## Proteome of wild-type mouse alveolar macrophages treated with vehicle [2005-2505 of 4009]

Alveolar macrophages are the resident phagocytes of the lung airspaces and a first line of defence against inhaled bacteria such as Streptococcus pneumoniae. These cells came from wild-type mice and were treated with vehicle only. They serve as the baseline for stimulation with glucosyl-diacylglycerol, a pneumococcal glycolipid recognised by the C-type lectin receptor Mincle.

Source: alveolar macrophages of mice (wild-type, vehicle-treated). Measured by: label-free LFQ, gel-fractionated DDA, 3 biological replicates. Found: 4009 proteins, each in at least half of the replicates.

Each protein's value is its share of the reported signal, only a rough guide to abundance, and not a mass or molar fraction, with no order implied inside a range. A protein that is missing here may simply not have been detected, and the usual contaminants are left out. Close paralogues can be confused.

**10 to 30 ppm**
  Alanyl-tRNA editing protein Aarsd1 (Aarsd1)
  Phospholipid-transporting ATPase ABCA1 (Abca1)
  ATP-binding cassette sub-family D member 1 (Abcd1)
  ATP-binding cassette sub-family D member 3 (Abcd3)
  ATP-binding cassette sub-family F member 3 (Abcf3)
  ABI gene family member 3 (Abi3)
  BRISC complex subunit Abraxas 2 (Abraxas2)
  Short/branched chain specific acyl-CoA dehydrogenase, mitochondrial (Acadsb)
  Acyl-CoA-binding domain-containing protein 5 (Acbd5)
  Adenylate cyclase type 7 (Adcy7)
  Adhesion G protein-coupled receptor E1 (Adgre1)
  Adipose-secreted signaling protein (Adissp)
  Adenosine kinase (Adk)
  Proteasomal ubiquitin receptor ADRM1 (Adrm1)
  Arf-GAP domain and FG repeat-containing protein 1 (Agfg1)
  Anterior gradient protein 2 homolog (Agr2)
  Type-1 angiotensin II receptor-associated protein (Agtrap)
  Putative adenosylhomocysteinase 3 (Ahcyl2)
  Alpha-2-HS-glycoprotein (Ahsg)
  AH receptor-interacting protein (Aip)
  Aldose reductase-related protein 2 (Akr1b8)
  RAC-alpha serine/threonine-protein kinase (Akt1)
  CD166 antigen (Alcam)
  Aldehyde dehydrogenase X, mitochondrial (Aldh1b1)
  Methylmalonate-semialdehyde/malonate-semialdehyde dehydrogenase [acylating], mitochondrial (Aldh6a1)
  Dolichyl-phosphate beta-glucosyltransferase (Alg5)
  AMP deaminase 2 (Ampd2)
  Ankyrin repeat domain-containing protein 13A (Ankrd13a)
  Acidic leucine-rich nuclear phosphoprotein 32 family member E (Anp32e)
  AP-5 complex subunit beta-1 (Ap5b1)
  AP-5 complex subunit zeta-1 (Ap5z1)
  MICOS complex subunit Mic26 (Apoo)
  ADP-ribosylation factor GTPase-activating protein 2 (Arfgap2)
  Rho GTPase-activating protein 18 (Arhgap18)
  E3 ubiquitin-protein ligase ARIH1 (Arih1)
  ADP-ribosylation factor-like protein 2 (Arl2)
  Arsenite methyltransferase (As3mt)
  Activating signal cointegrator 1 complex subunit 3 (Ascc3)
  Argininosuccinate synthase (Ass1)
  V-type proton ATPase subunit S1 (Atp6ap1)
  V-type proton ATPase 116 kDa subunit a 2 (Atp6v0a2)
  BRISC and BRCA1-A complex member 2 (Babam2)
  Protein bicaudal D homolog 2 (Bicd2)
  Biogenesis of lysosome-related organelles complex 1 subunit 1 (Bloc1s1)
  BolA-like protein 2 (Bola2)
  Lys-63-specific deubiquitinase BRCC36 (Brcc3)
  Basigin (Bsg)
  Protein BUD31 homolog (Bud31)
  Phospholipid transfer protein C2CD2L (C2cd2l)
  Calcium/calmodulin-dependent protein kinase type 1D (Camk1d)
  Core-binding factor subunit beta (Cbfb)
  Cell division cycle and apoptosis regulator protein 1 (Ccar1)
  Coiled-coil domain-containing protein 90B, mitochondrial (Ccdc90b)
  T-cell surface antigen CD2 (Cd2)
  CD2-associated protein (Cd2ap)
  H-2 class II histocompatibility antigen gamma chain (Cd74)
  Cyclin-dependent kinase 5 (Cdk5)
  Protein CDV3 (Cdv3)
  Cilia- and flagella-associated protein 20 (Cfap20)
  Complement factor B (Cfb)
  Craniofacial development protein 1 (Cfdp1)
  Cofilin-2 (Cfl2)
  H(+)/Cl(-) exchange transporter 7 (Clcn7)
  CAP-Gly domain-containing linker protein 1 (Clip1)
  Conserved oligomeric Golgi complex subunit 1 (Cog1)
  Conserved oligomeric Golgi complex subunit 6 (Cog6)
  Conserved oligomeric Golgi complex subunit 7 (Cog7)
  Collectin-12 (Colec12)
  COMM domain-containing protein 6 (Commd6)
  Catechol O-methyltransferase domain-containing protein 1 (Comtd1)
  COP9 signalosome complex subunit 2 (Cops2)
  COP9 signalosome complex subunit 5 (Cops5)
  COP9 signalosome complex subunit 6 (Cops6)
  Cytochrome c oxidase subunit 6B1 (Cox6b1)
  Oxygen-dependent coproporphyrinogen-III oxidase, mitochondrial (Cpox)
  Cleavage and polyadenylation specificity factor subunit 3 (Cpsf3)
  Cysteine-rich protein 1 (Crip1)
  Crk-like protein (Crkl)
  Cytokine receptor-like factor 3 (Crlf3)
  Quinone oxidoreductase-like protein 1 (Cryzl1)
  Quinone oxidoreductase-like protein 2 (Cryzl2)
  Casein kinase II subunit alpha' (Csnk2a2)
  Cleavage stimulation factor subunit 1 (Cstf1)
  C-terminal-binding protein 2 (Ctbp2)
  CTP synthase 2 (Ctps2)
  CTTNBP2 N-terminal-like protein (Cttnbp2nl)
  Cullin-5 (Cul5)
  Protein CutA (Cuta)
  Cytoplasmic FMR1-interacting protein 2 (Cyfip2)
  Cytochrome P450 20A1 (Cyp20a1)
  Cytochrome P450 2A5 (Cyp2a5)
  Cytochrome P450 2B10 (Cyp2b10)
  Cytochrome P450 2S1 (Cyp2s1)
  Cytochrome P450 4V2 (Cyp4v2)
  Cytohesin-4 (Cyth4)
  Diacylglycerol lipase-beta (Daglb)
  DAZ-associated protein 1 (Dazap1)
  Dephospho-CoA kinase domain-containing protein (Dcakd)
  Dynactin subunit 5 (Dctn5)
  L-xylulose reductase (Dcxr)
  ATP-dependent RNA helicase DDX18 (Ddx18)
  Differentially expressed in FDCP 6 (Def6)
  Sphingolipid delta(4)-desaturase DES1 (Degs1)
  Deoxyribose-phosphate aldolase (Dera)
  Dihydrofolate reductase (Dhfr)
  Dehydrogenase/reductase SDR family member 4 (Dhrs4)
  Diablo IAP-binding mitochondrial protein (Diablo)
  Exosome complex exonuclease RRP44 (Dis3)
  DnaJ homolog subfamily A member 3, mitochondrial (Dnaja3)
  DnaJ homolog subfamily C member 2 (Dnajc2)
  Deoxyribonuclease-2-alpha (Dnase2)
  Dedicator of cytokinesis protein 10 (Dock10)
  Protein Dr1 (Dr1)
  Developmentally-regulated GTP-binding protein 2 (Drg2)
  D-aminoacyl-tRNA deacylase 2 (Dtd2)
  Enhancer of mRNA-decapping protein 4 (Edc4)
  Eukaryotic translation initiation factor 4E (Eif4e)
  EARP and GARP complex-interacting protein 1 (Eipr1)
  Zinc phosphodiesterase ELAC protein 2 (Elac2)
  Very long chain fatty acid elongase 1 (Elovl1)
  Elongator complex protein 1 (Elp1)
  Embigin (Emb)
  ER membrane protein complex subunit 3 (Emc3)
  Echinoderm microtubule-associated protein-like 4 (Eml4)
  Cytosolic endo-beta-N-acetylglucosaminidase (Engase)
  Band 4.1-like protein 1 (Epb41l1)
  Ergosterol biosynthetic protein 28 homolog (Erg28)
  Persulfide dioxygenase ETHE1, mitochondrial (Ethe1)
  Exocyst complex component 6B (Exoc6b)
  Exosome complex component CSL4 (Exosc1)
  Exosome complex component RRP41 (Exosc4)
  Exosome complex exonuclease RRP42 (Exosc7)
  Exosome complex component RRP45 (Exosc9)
  FAS-associated death domain protein (Fadd)
  FAS-associated factor 2 (Faf2)
  Protein FAM91A1 (Fam91a1)
  High affinity immunoglobulin gamma Fc receptor I (Fcgr1)
  F-BAR domain only protein 2 (Fcho2)
  Ferrochelatase, mitochondrial (Fech)
  Flap endonuclease 1 (Fen1)
  FH1/FH2 domain-containing protein 1 (Fhod1)
  Peptidyl-prolyl cis-trans isomerase FKBP3 (Fkbp3)
  Peptidyl-prolyl cis-trans isomerase FKBP8 (Fkbp8)
  FAD synthase (Flad1)
  Choline/ethanolamine transporter FLVCR2 (Flvcr2)
  FUN14 domain-containing protein 2 (Fundc2)
  Fucose mutarotase (Fuom)
  FYVE and coiled-coil domain-containing protein 1 (Fyco1)
  Gamma-aminobutyric acid receptor-associated protein-like 2 (Gabarapl2)
  Galactokinase (Galk1)
  Polypeptide N-acetylgalactosaminyltransferase 3 (Galnt3)
  Vitamin D-binding protein (Gc)
  Grancalcin (Gca)
  GRIP and coiled-coil domain-containing protein 2 (Gcc2)
  ADP-ribosylation factor-binding protein GGA1 (Gga1)
  Gamma-glutamylcyclotransferase (Ggct)
  Gamma-glutamyl hydrolase (Ggh)
  Growth hormone-inducible transmembrane protein (Ghitm)
  Glycosylated lysosomal membrane protein (Glmp)
  Glutaredoxin-related protein 5, mitochondrial (Glrx5)
  Cytokine-like nuclear factor N-PAC (Glyr1)
  GMP reductase 2 (Gmpr2)
  Golgin subfamily A member 4 (Golga4)
  Golgin subfamily A member 7 (Golga7)
  Vesicle transport protein GOT1B (Golt1b)
  Golgi reassembly-stacking protein 2 (Gorasp2)
  GPI-anchor transamidase component GPAA1 (Gpaa1)
  Glycerophosphocholine phosphodiesterase GPCPD1 (Gpcpd1)
  Glycogen synthase kinase-3 alpha (Gsk3a)
  Glycogen synthase kinase-3 beta (Gsk3b)
  Glutathione synthetase (Gss)
  GTP-binding protein 4 (Gtpbp4)
  Glycogen [starch] synthase, muscle (Gys1)
  Granzyme A (Gzma)
  GDH/6PGL endoplasmic bifunctional protein (H6pd)
  Very-long-chain (3R)-3-hydroxyacyl-CoA dehydratase 2 (Hacd2)
  Very-long-chain (3R)-3-hydroxyacyl-CoA dehydratase 3 (Hacd3)
  Hydroxyacylglutathione hydrolase, mitochondrial (Hagh)
  Histidine--tRNA ligase, mitochondrial (Hars2)
  Haloacid dehalogenase-like hydrolase domain-containing protein 2 (Hdhd2)
  HEAT repeat-containing protein 5A (Heatr5a)
  E3 ubiquitin-protein ligase HECTD3 (Hectd3)
  3'-5' exoribonuclease HELZ2 (Helz2)
  Hepatocyte growth factor-regulated tyrosine kinase substrate (Hgs)
  3-hydroxyisobutyryl-CoA hydrolase, mitochondrial (Hibch)
  HIG1 domain family member 1A, mitochondrial (Higd1a)
  Adenosine 5'-monophosphoramidase HINT3 (Hint3)
  Signal peptide peptidase (Hm13)
  Porphobilinogen deaminase (Hmbs)
  Heterogeneous nuclear ribonucleoprotein K (Hnrnpk)
  Protein Hook homolog 3 (Hook3)
  (3R)-3-hydroxyacyl-CoA dehydrogenase (Hsd17b8)
  Protein HTATIP2 (Htatip2)
  Isoamyl acetate-hydrolyzing esterase 1 homolog (Iah1)
  Iduronate 2-sulfatase (Ids)
  Interferon-induced 35 kDa protein homolog (Ifi35)
  Protein Red (Ik)
  NF-kappa-B essential modulator (Ikbkg)
  Inositol monophosphatase 2 (Impa2)
  Protein IMPACT (Impact)
  Inverted formin-2 (Inf2)
  Integrator complex subunit 1 (Ints1)
  Interferon regulatory factor 2-binding protein 2 (Irf2bp2)
  Iron-sulfur cluster assembly 2 homolog, mitochondrial (Isca2)
  Integrin alpha-D (Itgad)
  Integrin alpha-V (Itgav)
  Isovaleryl-CoA dehydrogenase, mitochondrial (Ivd)
  Alpha-ketoglutarate dehydrogenase component 4 (Kgd4)
  Kinesin-like protein KIF13A (Kif13a)
  Importin subunit alpha-3 (Kpna4)
  Keratin, type I cytoskeletal 18 (Krt18)
  La-related protein 1 (Larp1)
  Lipid droplet-associated hydrolase (Ldah)
  Low-density lipoprotein receptor (Ldlr)
  Lipoma-preferred partner homolog (Lpp)
  Lipopolysaccharide-responsive and beige-like anchor protein (Lrba)
  Leucine-rich repeat-containing protein 40 (Lrrc40)
  Leucine-rich repeat flightless-interacting protein 2 (Lrrfip2)
  Protein LSM12 (Lsm12)
  U6 snRNA-associated Sm-like protein LSm7 (Lsm7)
  Putative RNA-binding protein Luc7-like 2 (Luc7l2)
  Luc7-like protein 3 (Luc7l3)
  LYR motif-containing protein 4 (Lyrm4)
  Lysosomal-trafficking regulator (Lyst)
  Microtubule-actin cross-linking factor 1, isoforms 1/2/3/4 (Macf1)
  Mitotic spindle assembly checkpoint protein MAD2A (Mad2l1)
  Transcription factor MafF (Maff)
  Dual specificity mitogen-activated protein kinase kinase 3 (Map2k3)
  Dual specificity mitogen-activated protein kinase kinase 4 (Map2k4)
  Mitogen-activated protein kinase kinase kinase 5 (Map3k5)
  MAP7 domain-containing protein 1 (Map7d1)
  Mast cell-expressed membrane protein 1 (Mcemp1)
  Induced myeloid leukemia cell differentiation protein Mcl-1 homolog (Mcl1)
  Enoyl-[acyl-carrier-protein] reductase, mitochondrial (Mecr)
  LRP chaperone MESD (Mesd)
  Lysosomal dipeptide transporter MFSD1 (Mfsd1)
  Melanoma inhibitory activity protein 2 (Mia2)
  Transport and Golgi organization protein 1 homolog (Mia3)
  MMS19 nucleotide excision repair protein homolog (Mms19)
  MOB kinase activator 1A (Mob1a)
  MAGUK p55 subfamily member 2 (Mpp2)
  Large ribosomal subunit protein bL12m (Mrpl12)
  Large ribosomal subunit protein uL13m (Mrpl13)
  Large ribosomal subunit protein bL21m (Mrpl21)
  Large ribosomal subunit protein uL23m (Mrpl23)
  Large ribosomal subunit protein mL40 (Mrpl40)
  Large ribosomal subunit protein mL41 (Mrpl41)
  Small ribosomal subunit protein bS16m (Mrps16)
  Small ribosomal subunit protein mS26 (Mrps26)
  Small ribosomal subunit protein mS27 (Mrps27)
  Small ribosomal subunit protein bS1m (Mrps28)
  Small ribosomal subunit protein mS34 (Mrps34)
  Mitochondrial amidoxime reducing component 2 (Mtarc2)
  Bifunctional methylenetetrahydrofolate dehydrogenase/cyclohydrolase, mitochondrial (Mthfd2)
  Myotubularin-related protein 9 (Mtmr9)
  NADH-ubiquinone oxidoreductase chain 4 (Mtnd4)
  NADH-ubiquinone oxidoreductase chain 5 (Mtnd5)
  MYG1 exonuclease (Myg1)
  Unconventional myosin-VIIa (Myo7a)
  NEDD8-activating enzyme E1 regulatory subunit (Nae1)
  RNA cytidine acetyltransferase (Nat10)
  NADH dehydrogenase [ubiquinone] 1 beta subcomplex subunit 6 (Ndufb6)
  NADH dehydrogenase [ubiquinone] 1 beta subcomplex subunit 7 (Ndufb7)
  NADH dehydrogenase [ubiquinone] iron-sulfur protein 6, mitochondrial (Ndufs6)
  Ubiquitin-like protein NEDD8 (Nedd8)
  Negative elongation factor B (Nelfb)
  Sialidase-1 (Neu1)
  NFU1 iron-sulfur cluster scaffold homolog, mitochondrial (Nfu1)
  NHL repeat-containing protein 2 (Nhlrc2)
  H/ACA ribonucleoprotein complex subunit 2 (Nhp2)
  Nipped-B-like protein (Nipbl)
  NLR family CARD domain-containing protein 4 (Nlrc4)
  N-myc-interactor (Nmi)
  Nucleolar protein 16 (Nop16)
  N-acetylneuraminate lyase (Npl)
  Nucleoplasmin-3 (Npm3)
  Cytosolic Fe-S cluster assembly factor NUBP2 (Nubp2)
  NudC domain-containing protein 2 (Nudcd2)
  Nuclear pore complex protein Nup107 (Nup107)
  Nuclear pore complex protein Nup133 (Nup133)
  Nucleoporin NUP188 (Nup188)
  Nuclear pore complex protein Nup214 (Nup214)
  Nuclear pore complex protein Nup93 (Nup93)
  Nuclear RNA export factor 1 (Nxf1)
  tRNA N6-adenosine threonylcarbamoyltransferase (Osgep)
  Oligosaccharyltransferase complex subunit OSTC (Ostc)
  Ig kappa chain V-V region L6 (P01638)
  Proliferation-associated protein 2G4 (Pa2g4)
  Polyadenylate-binding protein 2 (Pabpn1)
  Phosphoprotein associated with glycosphingolipid-enriched microdomains 1 (Pag1)
  Poly(ADP-ribose) glycohydrolase (Parg)
  Protein mono-ADP-ribosyltransferase PARP14 (Parp14)
  Beta-parvin (Parvb)
  Protein polybromo-1 (Pbrm1)
  Phosphoenolpyruvate carboxykinase [GTP], mitochondrial (Pck2)
  Phosphatidylcholine transfer protein (Pctp)
  Choline-phosphate cytidylyltransferase A (Pcyt1a)
  2',5'-phosphodiesterase 12 (Pde12)
  [Pyruvate dehydrogenase (acetyl-transferring)] kinase isozyme 3, mitochondrial (Pdk3)
  PDZ domain-containing protein 8 (Pdzd8)
  Pescadillo homolog (Pes1)
  Peroxisomal membrane protein 11B (Pex11b)
  Peroxisomal membrane protein PEX14 (Pex14)
  Pyroglutamyl-peptidase 1 (Pgpep1)
  14 kDa phosphohistidine phosphatase (Phpt1)
  GPI-anchor transamidase (Pigk)
  Phosphatidylinositol 4-phosphate 3-kinase C2 domain-containing subunit alpha (Pik3c2a)
  Phosphatidylinositol 3-kinase regulatory subunit alpha (Pik3r1)
  Type 1 phosphatidylinositol 4,5-bisphosphate 4-phosphatase (Pip4p1)
  Phosphatidylinositol transfer protein beta isoform (Pitpnb)
  1-phosphatidylinositol 4,5-bisphosphate phosphodiesterase beta-1 (Plcb1)
  Phospholipase D1 (Pld1)
  Plasminogen (Plg)
  Plastin-3 (Pls3)
  Plexin-B2 (Plxnb2)
  DNA polymerase epsilon subunit 3 (Pole3)
  DNA-directed RNA polymerases I, II, and III subunit RPABC1 (Polr2e)
  DNA-directed RNA polymerase II subunit RPB7 (Polr2g)
  Serum paraoxonase/arylesterase 1 (Pon1)
  Inorganic pyrophosphatase 2, mitochondrial (Ppa2)
  Peptidyl-prolyl cis-trans isomerase-like 1 (Ppil1)
  Peptidyl-prolyl cis-trans isomerase-like 3 (Ppil3)
  Protein phosphatase 1A (Ppm1a)
  Serine/threonine-protein phosphatase PP1-beta catalytic subunit (Ppp1cb)
  Serine/threonine-protein phosphatase 2A 56 kDa regulatory subunit alpha isoform (Ppp2r5a)
  Serine/threonine-protein phosphatase 2A 56 kDa regulatory subunit gamma isoform (Ppp2r5c)
  Protein phosphatase 3 catalytic subunit alpha (Ppp3ca)
  Serine/threonine-protein phosphatase 5 (Ppp5c)
  PRA1 family protein 2 (Praf2)
  cAMP-dependent protein kinase catalytic subunit alpha (Prkaca)
  U4/U6 small nuclear ribonucleoprotein Prp31 (Prpf31)
  U4/U6 small nuclear ribonucleoprotein Prp4 (Prpf4)
  Pre-mRNA-processing factor 6 (Prpf6)
  Phosphoribosyl pyrophosphate synthase-associated protein 1 (Prpsap1)
  Phosphoribosyl pyrophosphate synthase-associated protein 2 (Prpsap2)
  26S proteasome non-ATPase regulatory subunit 4 (Psmd4)
  26S proteasome non-ATPase regulatory subunit 9 (Psmd9)
  Proteasome activator complex subunit 4 (Psme4)
  Proteasome assembly chaperone 3 (Psmg3)
  Paraspeckle component 1 (Pspc1)
  Proline-serine-threonine phosphatase-interacting protein 2 (Pstpip2)
  Small ribosomal subunit protein mS39 (Ptcd3)
  Prostaglandin reductase-3 (Ptgr3)
  Phosphatidylglycerophosphatase and protein-tyrosine phosphatase 1 (Ptpmt1)
  Tyrosine-protein phosphatase non-receptor type 11 (Ptpn11)
  6-pyruvoyl tetrahydrobiopterin synthase (Pts)
  Pyrroline-5-carboxylate reductase 2 (Pycr2)
  Pyrroline-5-carboxylate reductase 3 (Pycr3)
  Ras-related protein Rab-11A (Rab11a)
  Ras-related protein Rab-12 (Rab12)
  Ras-related protein Rab-22A (Rab22a)
  Ras-related protein Rab-44 (Rab44)
  Ras-related protein Rab-6A (Rab6a)
  Double-strand-break repair protein rad21 homolog (Rad21)
  Ral GTPase-activating protein subunit beta (Ralgapb)
  Ran-binding protein 3 (Ranbp3)
  Ras association domain-containing protein 4 (Rassf4)
  Ribonucleoprotein PTB-binding 1 (Raver1)
  RNA-binding protein 25 (Rbm25)
  RNA binding motif protein, X-linked-like-1 (Rbmxl1)
  E3 ubiquitin-protein ligase RBX1 (Rbx1)
  Protein RCC2 (Rcc2)
  Transcription factor p65 (Rela)
  Regulator of G-protein signaling 10 (Rgs10)
  Chaperone Ric-8A (Ric8a)
  Ras and Rab interactor 3 (Rin3)
  Receptor-interacting serine/threonine-protein kinase 1 (Ripk1)
  Regulator of microtubule dynamics protein 1 (Rmdn1)
  Ribonuclease H2 subunit B (Rnaseh2b)
  Ribonuclease H2 subunit C (Rnaseh2c)
  mRNA cap guanine-N(7) methyltransferase (Rnmt)
  RNA-binding protein with serine-rich domain 1 (Rnps1)
  Replication protein A 70 kDa DNA-binding subunit (Rpa1)
  Replication protein A 14 kDa subunit (Rpa3)
  Regulation of nuclear pre-mRNA domain-containing protein 1B (Rprd1b)
  Ribosomal protein S6 kinase alpha-5 (Rps6ka5)
  Protein S100-A6 (S100a6)
  Sacsin (Sacs)
  Scaffold attachment factor B1 (Safb)
  SAM domain-containing protein SAMSN-1 (Samsn1)
  Histone deacetylase complex subunit SAP18 (Sap18)
  Spliceosome associated factor 3, U4/U6 recycling protein (Sart3)
  Myotubularin-related protein 5 (Sbf1)
  Secretory carrier-associated membrane protein 1 (Scamp1)
  Sec1 family domain-containing protein 2 (Scfd2)
  SLP adapter and CSK-interacting membrane protein (Scimp)
  Selenocysteine lyase (Scly)
  N-terminal kinase-like protein (Scyl1)
  Protein transport protein Sec61 subunit gamma (Sec61g)
  Translocation protein SEC62 (Sec62)
  Selenoprotein S (Selenos)
  Septin-8 (Septin8)
  Alpha-1-antitrypsin 1-4 (Serpina1d)
  Plasma protease C1 inhibitor (Serping1)
  Splicing factor 3B subunit 4 (Sf3b4)
  Vesicle transport protein SFT2A (Sft2d1)
  Small glutamine-rich tetratricopeptide repeat-containing protein alpha (Sgta)
  SH3 domain-binding protein 1 (Sh3bp1)
  Superkiller complex protein 8 (Skic8)
  Solute carrier family 12 member 9 (Slc12a9)
  Solute carrier family 15 member 3 (Slc15a3)
  Monocarboxylate transporter 1 (Slc16a1)
  Mitochondrial dicarboxylate carrier (Slc25a10)
  Mitochondrial glutamate carrier 1 (Slc25a22)
  Long-chain fatty acid transport protein 4 (Slc27a4)
  Glucose-6-phosphate exchanger SLC37A2 (Slc37a2)
  Sodium/hydrogen exchanger 7 (Slc9a7)
  SAFB-like transcription modulator (Sltm)
  Stromal membrane-associated protein 1 (Smap1)
  Structural maintenance of chromosomes protein 4 (Smc4)
  Sphingomyelin phosphodiesterase 2 (Smpd2)
  Sphingomyelin phosphodiesterase 4 (Smpd4)
  U5 small nuclear ribonucleoprotein 40 kDa protein (Snrnp40)
  Small nuclear ribonucleoprotein F (Snrpf)
  Small nuclear ribonucleoprotein G (Snrpg)
  SNW domain-containing protein 1 (Snw1)
  Sorting nexin-4 (Snx4)
  Maspardin (Spg21)
  Mitochondrial inner membrane m-AAA protease component paraplegin (Spg7)
  Sphingosine kinase 2 (Sphk2)
  SPRY domain-containing protein 4 (Spryd4)
  Polyprenal reductase (Srd5a3)
  SLIT-ROBO Rho GTPase-activating protein 2 (Srgap2)
  Signal recognition particle receptor subunit alpha (Srpra)
  Serine/arginine repetitive matrix protein 2 (Srrm2)
  Signal-transducing adaptor protein 1 (Stap1)
  Signal transducer and activator of transcription 2 (Stat2)
  Stromal interaction molecule 1 (Stim1)
  Serine/threonine-protein kinase 38 (Stk38)
  Small ubiquitin-related modifier 2 (Sumo2)
  Switch-associated protein 70 (Swap70)
  Synaptojanin-2-binding protein (Synj2bp)
  TBC1 domain family member 13 (Tbc1d13)
  TBC1 domain family member 2A (Tbc1d2)
  TBC1 domain family member 5 (Tbc1d5)
  Tubulin-specific chaperone D (Tbcd)
  Transcription elongation regulator 1 (Tcerg1)
  THO complex subunit 2 (Thoc2)
  THUMP domain-containing protein 1 (Thumpd1)
  Nucleolysin TIAR (Tial1)
  Fructose-2,6-bisphosphatase TIGAR (Tigar)
  Mitochondrial import inner membrane translocase subunit TIM44 (Timm44)
  Tight junction protein 2 (Tjp2)
  Translation machinery-associated protein 7 (Tma7)
  Transmembrane protein 106B (Tmem106b)
  Transmembrane protein 11, mitochondrial (Tmem11)
  Transmembrane protein 126A (Tmem126a)
  Transmembrane protein 254 (Tmem254)
  Trimeric intracellular cation channel type B (Tmem38b)
  Transmembrane protein 87A (Tmem87a)
  Thymosin beta-10 (Tmsb10)
  Thioredoxin-related transmembrane protein 2 (Tmx2)
  Transportin-2 (Tnpo2)
  Mitochondrial import receptor subunit TOM20 homolog (Tomm20)
  DNA topoisomerase 2-alpha (Top2a)
  Torsin-1A-interacting protein 2 (Tor1aip2)
  Tubulin polymerization-promoting protein (Tppp)
  Translocating chain-associated membrane protein 1 (Tram1)
  Trafficking protein particle complex subunit 1 (Trappc1)
  Trafficking protein particle complex subunit 11 (Trappc11)
  Trafficking protein particle complex subunit 12 (Trappc12)
  Trafficking protein particle complex subunit 2 (Trappc2)
  Trafficking protein particle complex subunit 2-like protein (Trappc2l)
  Tumor protein p53-inducible protein 11 (Trp53i11)
  Transformation/transcription domain-associated protein (Trrap)
  Elongation factor Ts, mitochondrial (Tsfm)
  Tumor susceptibility gene 101 protein (Tsg101)
  Translin-associated protein X (Tsnax)
  Tetratricopeptide repeat protein 7A (Ttc7a)
  Thioredoxin, mitochondrial (Txn2)
  Splicing factor U2AF 35 kDa subunit (U2af1)
  Ubiquitin-conjugating enzyme E2 H (Ube2h)
  Ubiquilin-2 (Ubqln2)
  E3 ubiquitin-protein ligase UBR2 (Ubr2)
  Nucleolar transcription factor 1 (Ubtf)
  UBX domain-containing protein 4 (Ubxn4)
  Ubiquitin recognition factor in ER-associated degradation protein 1 (Ufd1)
  Ubiquitin-fold modifier 1 (Ufm1)
  Uroporphyrinogen decarboxylase (Urod)
  Ubiquitin carboxyl-terminal hydrolase 19 (Usp19)
  Ubiquitin carboxyl-terminal hydrolase 4 (Usp4)
  Small subunit processome component 20 homolog (Utp20)
  Vesicle-associated membrane protein 4 (Vamp4)
  Deubiquitinating protein VCPIP1 (Vcpip1)
  Vacuolar ATPase assembly integral membrane protein Vma21 (Vma21)
  Pantetheinase (Vnn1)
  Vacuolar protein sorting-associated protein 26C (Vps26c)
  Vacuolar protein sorting-associated protein 33B (Vps33b)
  Vacuolar protein sorting-associated protein 8 homolog (Vps8)
  Vacuolar protein sorting-associated protein VTA1 homolog (Vta1)
  WASH complex subunit 1 (Washc1)
  WW domain-binding protein 2 (Wbp2)
  WD repeat-containing protein 82 (Wdr82)
  WD repeat-containing protein 91 (Wdr91)
  5'-3' exoribonuclease 1 (Xrn1)
  Protein YIPF4 (Yipf4)
  Zinc finger CCHC domain-containing protein 8 (Zcchc8)
  BUB3-interacting and GLEBS motif-containing protein ZNF207 (Znf207)
  NFX1-type zinc finger-containing protein 1 (Znfx1)
  Zinc finger protein ZPR1 (Zpr1)
  Zinc finger ZZ-type and EF-hand domain-containing protein 1 (Zzef1)